## Calcoco2, Calcium-binding and coiled-coil domain-containing protein 2 in Mus musculus

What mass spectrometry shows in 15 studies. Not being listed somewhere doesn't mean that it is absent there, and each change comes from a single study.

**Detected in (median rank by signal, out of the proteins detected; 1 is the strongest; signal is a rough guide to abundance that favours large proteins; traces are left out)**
- morula [#680 of 2400 (4 studies, 100 to 880)]
- blastocyst [#770 of 3100 (4 studies, 380 to 1000)]
- 8-cell embryo [#1000 of 3900 (2 studies, 770 to 1300)]
- late 2-cell embryo [#2100 of 5200 (2 studies, 1800 to 2400)]
- embryonic stem cells [#3900 of 7200 (3 studies, 1900 to 4200)]
- CGR8 cells [#4000 of 6000 (1 study)]

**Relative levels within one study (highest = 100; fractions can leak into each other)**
- blastocyst 100, morula 65, 8-cell embryo 36, 4-cell embryo 23, down to late 2-cell embryo 17

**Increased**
- mouse oocytes and preimplantation embryos; 8-cell embryo vs 4-cell embryo: 1.6× (n=3)
- blastocysts from C57BL/6J female x PWK/PhJ male mice, cultured in vitro from 8-cell embryos vs full-grown oocytes of C57BL/6J female mice; blastocyst vs full-grown oocyte: quantified only in Blastocyst (n=2)
- 46C mouse embryonic stem cells; 2i + LIF medium vs serum + LIF medium: 6.6× (n=2)
- mouse CCE embryonic stem cells; Lsd1 knockout vs wild type: 3.1× (n=4)
- mouse oocytes and preimplantation embryos; late 2-cell embryo vs late 1-cell embryo: quantified only in late 2-cell (n=3)
- mouse oocytes and preimplantation embryos; morula vs 8-cell embryo: 1.7× (n=3)

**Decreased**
- mouse embryonic stem cells (E14TG2a) differentiated towards epiblast-like cells; 72 h of epiblast-like cell induction vs untreated: quantified only in 0 min (n=4)
- mouse E14Tg2a embryonic stem cells; CHIR99021 only (PD0325901 withdrawn) for 1 day vs 2iL: 8.6× (n=3)
- mouse E14Tg2a embryonic stem cells; CHIR99021 only (PD0325901 withdrawn) for 3 days vs 2iL: quantified only in 2iL control (n=3)
- mouse E14Tg2a embryonic stem cells; PD0325901 only (CHIR99021 withdrawn) for 3 days vs 2iL: 2.8× (n=3)
- female 1.8 XX mouse embryonic stem cells; XO vs XX wild type: 2.2× (n=6)
- female 1.8 XX mouse embryonic stem cells; Klhl13 and Dusp9 heterozygous deletion vs XX wild type: 2× (n=6)
- mouse CCE embryonic stem cells; wild-type LSD1 rescue vs Lsd1 knockout: 2.9× (n=4)
- mouse CCE embryonic stem cells; catalytic-mutant LSD1 (A540E/K662A) rescue vs Lsd1 knockout: 2.5× (n=4)